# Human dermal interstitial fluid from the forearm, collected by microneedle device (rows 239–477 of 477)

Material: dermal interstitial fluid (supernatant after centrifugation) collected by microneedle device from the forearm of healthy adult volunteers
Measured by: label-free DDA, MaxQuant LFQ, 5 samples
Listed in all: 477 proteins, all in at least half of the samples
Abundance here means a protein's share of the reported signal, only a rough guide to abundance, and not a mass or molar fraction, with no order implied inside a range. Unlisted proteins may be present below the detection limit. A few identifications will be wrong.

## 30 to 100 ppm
gene_name,description
ACTN4,Alpha-actinin-4
ADH1C,Alcohol dehydrogenase 1C
AHNAK,Neuroblast differentiation-associated protein AHNAK
AKR1B1,Aldo-keto reductase family 1 member B1
ALDH1A1,Aldehyde dehydrogenase 1A1
APCS,Serum amyloid P-component
APOF,Apolipoprotein F
ARHGDIB,Rho GDP-dissociation inhibitor 2
BLMH,Bleomycin hydrolase
BTD,Biotinidase
CD14,Monocyte differentiation antigen CD14
CFHR2,Complement factor H-related protein 2
CFP,Properdin
CKB,Creatine kinase B-type
CNDP1,Beta-Ala-His dipeptidase
COL1A2,Collagen alpha-2(I) chain
COL6A3,Collagen alpha-3(VI) chain
COMP,Cartilage oligomeric matrix protein
CST6,Cystatin-M
DPYSL2,Dihydropyrimidinase-related protein 2
EEF2,Elongation factor 2
EIF5A,Eukaryotic translation initiation factor 5A-1
ESD,S-formylglutathione hydrolase
EZR,Ezrin
FCGBP,IgGFc-binding protein
FCN3,Ficolin-3
FHL1,Four and a half LIM domains protein 1
FKBP1A,Peptidyl-prolyl cis-trans isomerase FKBP1A
FSCN1,Fascin
GDI2,Rab GDP dissociation inhibitor beta
GLO1,Lactoylglutathione lyase
GPI,Glucose-6-phosphate isomerase
GRHPR,Glyoxylate reductase/hydroxypyruvate reductase
GSTO1,Glutathione S-transferase omega-1
HINT1,Adenosine 5'-monophosphoramidase HINT1
HNRNPA2B1,Heterogeneous nuclear ribonucleoproteins A2/B1
HSP90AB1,Heat shock protein HSP 90-beta
HSPA8,Heat shock cognate 71 kDa protein
IGHV3-38,Probable non-functional immunoglobulin heavy variable 3-38
IGKV1D-16,Immunoglobulin kappa variable 1D-16
IGKV2-30,Immunoglobulin kappa variable 2-30
LDHB,L-lactate dehydrogenase B chain
LGALS3,Galectin-3
LGALS3BP,Galectin-3-binding protein
LPA,Apolipoprotein(a)
MST1/MST1L,Hepatocyte growth factor-like protein
MTPN,Myotrophin
MYH9,Myosin-9
MYL6,Myosin light polypeptide 6
NME1,Nucleoside diphosphate kinase A
PARK7,Parkinson disease protein 7
PCOLCE,Procollagen C-endopeptidase enhancer 1
PNP,Purine nucleoside phosphorylase
POSTN,Periostin
PRDX5,"Peroxiredoxin-5, mitochondrial"
PSAP,Prosaposin
PTGES3,Prostaglandin E synthase 3
PTMA,Prothymosin alpha
SAA1,Serum amyloid A-1 protein
SELL,L-selectin
SH3BGRL,Adapter SH3BGRL
SHBG,Sex hormone-binding globulin
SOD3,Extracellular superoxide dismutase [Cu-Zn]
ST13P4/ST13/ST13P5,Putative protein FAM10A4
TAGLN2,Transgelin-2
TGFBI,Transforming growth factor-beta-induced protein ig-h3
TKT,Transketolase
TUBB,Tubulin beta chain
UBA1,Ubiquitin-like modifier-activating enzyme 1
VCP,Transitional endoplasmic reticulum ATPase
WDR1,WD repeat-containing protein 1
YWHAB,14-3-3 protein beta/alpha

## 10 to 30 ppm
symbol,protein
ABHD14B,Putative protein-lysine deacylase ABHD14B
ABI3BP,Target of Nesh-SH3
ACO1,Cytoplasmic aconitate hydratase
ACTR3,Actin-related protein 3
ADIPOQ,Adiponectin
AHCY,Adenosylhomocysteinase
AHSP,Alpha-hemoglobin-stabilizing protein
AK1,Adenylate kinase isoenzyme 1
ALAD,Delta-aminolevulinic acid dehydratase
ALDH9A1,4-trimethylaminobutyraldehyde dehydrogenase
ANG,Angiogenin
ANXA2/ANXA2P2,Annexin A2
APRT,Adenine phosphoribosyltransferase
ARG1,Arginase-1
BASP1,Brain acid soluble protein 1
BCHE,Cholinesterase
BPGM,Bisphosphoglycerate mutase
C1RL,Complement C1r subcomponent-like protein
CAND1,Cullin-associated NEDD8-dissociated protein 1
CAP1,Adenylyl cyclase-associated protein 1
CAPG,Macrophage-capping protein
CAPN1,Calpain-1 catalytic subunit
CAPZA1,F-actin-capping protein subunit alpha-1
CARHSP1,Calcium-regulated heat-stable protein 1
CCT2,T-complex protein 1 subunit beta
CD163,Scavenger receptor cysteine-rich type 1 protein M130
CNDP2,Cytosolic non-specific dipeptidase
DCN,Decorin
DDT/DDTL,D-dopachrome decarboxylase
DMKN,Dermokine
F11,Coagulation factor XI
F9,Coagulation factor IX
FLG2,Filaggrin-2
FLNA,Filamin-A
GFUS,GDP-L-fucose synthase
H1-2,Histone H1.2
HBG2,Hemoglobin subunit gamma-2
HMGB1/HMGB1P1,High mobility group protein B1
HNRNPD/HNRNPDL,Heterogeneous nuclear ribonucleoprotein D0
HNRNPK,Heterogeneous nuclear ribonucleoprotein K
HSP90B1,Endoplasmin
HSPA5,Endoplasmic reticulum chaperone BiP
ICAM2,Intercellular adhesion molecule 2
IDH1,Isocitrate dehydrogenase [NADP] cytoplasmic
IGF2,Insulin-like growth factor 2
IGHV2-26,Immunoglobulin heavy variable 2-26
IGHV3-13,Immunoglobulin heavy variable 3-13
IGKV6-21,Immunoglobulin kappa variable 6-21
IGKV6D-21,Immunoglobulin kappa variable 6D-21
IGLL1,Immunoglobulin lambda-like polypeptide 1
IGLV3-10,Immunoglobulin lambda variable 3-10
IGLV3-16,Immunoglobulin lambda variable 3-16
IGLV3-9,Immunoglobulin lambda variable 3-9
ISLR,Immunoglobulin superfamily containing leucine-rich repeat protein
KPNB1,Importin subunit beta-1
KRT10,"Keratin, type I cytoskeletal 10"
KRT14/KRT17,"Keratin, type I cytoskeletal 14"
KRT2,"Keratin, type II cytoskeletal 2 epidermal"
KRT9,"Keratin, type I cytoskeletal 9"
KRTDAP,Keratinocyte differentiation-associated protein
LCAT,Phosphatidylcholine-sterol acyltransferase
LTA4H,Leukotriene A-4 hydrolase
MASP1,Mannan-binding lectin serine protease 1
MDH2,"Malate dehydrogenase, mitochondrial"
NUTF2,Nuclear transport factor 2
PEPD,Xaa-Pro dipeptidase
PGLS,6-phosphogluconolactonase
PLS3,Plastin-3
PLTP,Phospholipid transfer protein
PPBP,Platelet basic protein
PPIB,Peptidyl-prolyl cis-trans isomerase B
PPP2R1A/PPP2R1B,Serine/threonine-protein phosphatase 2A 65 kDa regulatory subunit A alpha isoform
PROC,Vitamin K-dependent protein C
PSMA2,Proteasome subunit alpha type-2
PSMA3,Proteasome subunit alpha type-3
PSMA5,Proteasome subunit alpha type-5
PSMA7/PSMA8,Proteasome subunit alpha type-7
QSOX1,Sulfhydryl oxidase 1
RAD23B,UV excision repair protein RAD23 homolog B
RPLP2,Large ribosomal subunit protein P2
S100A6,Protein S100-A6
S100A9,Protein S100-A9
SELENBP1,Methanethiol oxidase
SERPINB1,Leukocyte elastase inhibitor
SH3BGRL3,SH3 domain-binding glutamic acid-rich-like protein 3
SPAG17,Sperm-associated antigen 17
TAGLN,Transgelin
TBCA,Tubulin-specific chaperone A
TPM3,Tropomyosin alpha-3 chain
TSN,Translin
TUBA4A,Tubulin alpha-4A chain
TUBB8,Tubulin beta-8 chain
UBE2L3/UBE2L5,Ubiquitin-conjugating enzyme E2 L3
USP5,Ubiquitin carboxyl-terminal hydrolase 5
VASN,Vasorin
YWHAQ,14-3-3 protein theta

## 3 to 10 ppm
gene,protein
ACAT2,"Acetyl-CoA acetyltransferase, cytosolic"
ACLY,ATP-citrate synthase
AKR7A2/AKR7L,Aflatoxin B1 aldehyde reductase member 2
ANPEP,Aminopeptidase N
ANXA1,Annexin A1
APEX1,DNA repair nuclease/redox regulator APEX1
APMAP,Adipocyte plasma membrane-associated protein
ATP6V1A,V-type proton ATPase catalytic subunit A
BANF1,Barrier-to-autointegration factor
BLVRA,Biliverdin reductase A
BOLA2,BolA-like protein 2
CALR,Calreticulin
CCT3,T-complex protein 1 subunit gamma
CDC42,Cell division control protein 42 homolog
CNBP,CCHC-type zinc finger nucleic acid binding protein
COL6A1,Collagen alpha-1(VI) chain
CORO1A,Coronin-1A
CRISP3,Cysteine-rich secretory protein 3
CRTAC1,Cartilage acidic protein 1
CRYZ,Quinone oxidoreductase
DBH,Dopamine beta-hydroxylase
DDX39B/DDX39A,Spliceosome RNA helicase DDX39B
DEFA3/DEFA1,Neutrophil defensin 3
DES,Desmin
DPYSL3,Dihydropyrimidinase-related protein 3
EIF6,Eukaryotic translation initiation factor 6
F5,Coagulation factor V
GCLC,Glutamate--cysteine ligase catalytic subunit
GLRX,Glutaredoxin-1
GPX1,Glutathione peroxidase 1
H2AZ2/H2AZ1,Histone H2A.V
HBG1,Hemoglobin subunit gamma-1
HSPA4,Heat shock 70 kDa protein 4
HSPD1,"60 kDa heat shock protein, mitochondrial"
IGFBP4,Insulin-like growth factor-binding protein 4
KCTD12,BTB/POZ domain-containing protein KCTD12
LXN,Latexin
MAP4,Microtubule-associated protein 4
MPST,3-mercaptopyruvate sulfurtransferase
MTAP,S-methyl-5'-thioadenosine phosphorylase
NAGK,N-acetyl-D-glucosamine kinase
NCL,Nucleolin
NPC2,NPC intracellular cholesterol transporter 2
OTUB1,Ubiquitin thioesterase OTUB1
P4HB,Protein disulfide-isomerase
PA2G4,Proliferation-associated protein 2G4
PAFAH1B3,Platelet-activating factor acetylhydrolase IB subunit alpha1
PF4,Platelet factor 4
PGM2,Phosphopentomutase
PIGR,Polymeric immunoglobulin receptor
PROZ,Vitamin K-dependent protein Z
PSMA6,Proteasome subunit alpha type-6
PTPA,Serine/threonine-protein phosphatase 2A activator
PYCARD,Apoptosis-associated speck-like protein containing a CARD
RAB1B/RAB1C/RAB1A,Ras-related protein Rab-1B
RAD23A,UV excision repair protein RAD23 homolog A
RNPEP,Aminopeptidase B
RPSA/RPSA2,Small ribosomal subunit protein uS2
STIP1,Stress-induced-phosphoprotein 1
TFRC,Transferrin receptor protein 1
TLN1,Talin-1
TUBA1A/TUBA3E/TUBA3D/…,Tubulin alpha-1A chain
TYMP,Thymidine phosphorylase
USP14,Ubiquitin carboxyl-terminal hydrolase 14

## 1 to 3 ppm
symbol,description
ATIC,Bifunctional purine biosynthesis protein ATIC
FASN,Fatty acid synthase
OLA1,Obg-like ATPase 1
PSME2,Proteasome activator complex subunit 2
SERPINA10,Protein Z-dependent protease inhibitor
UGP2,UTP--glucose-1-phosphate uridylyltransferase
VWF,von Willebrand factor